## Bm14250, Annexin in Brugia malayi [A0A4E9F229]

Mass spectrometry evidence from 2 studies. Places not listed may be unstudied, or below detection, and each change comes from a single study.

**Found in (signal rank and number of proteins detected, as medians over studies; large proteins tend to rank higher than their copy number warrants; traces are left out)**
• adult female worm (Brugia malayi with Wolbachia endosymbiont of Brugia malayi) — rank 59 of 670 (1 study)
• microfilariae (Brugia malayi with Wolbachia endosymbiont of Brugia malayi) — rank 190 of 1200 (1 study)
• adult male worm (Brugia malayi with Wolbachia endosymbiont of Brugia malayi) — rank 150 of 700 (1 study)

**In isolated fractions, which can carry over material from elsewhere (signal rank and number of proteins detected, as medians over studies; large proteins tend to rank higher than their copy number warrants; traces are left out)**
• adult female worm, membranes (Brugia malayi with Wolbachia endosymbiont of Brugia malayi) — rank 43 of 630 (1 study)
• adult worm surface, surface-released proteins (Brugia malayi with Wolbachia endosymbiont of Brugia malayi) — rank 48 of 280 (1 study)